**Q9AVK8 Allergen Gly m Bd 28K, Glycine max**

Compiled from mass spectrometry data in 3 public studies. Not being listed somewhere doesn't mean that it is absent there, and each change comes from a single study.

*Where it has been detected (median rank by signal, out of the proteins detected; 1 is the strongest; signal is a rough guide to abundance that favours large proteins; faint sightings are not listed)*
* seed	no. 28 of 1800 (2 studies, 19 to 37)
* radicle	no. 240 of 3100 (1 study)

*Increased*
* 50 mM CaCl2 vs water — radicles of germinating soybean seeds — 3.2× (n=3)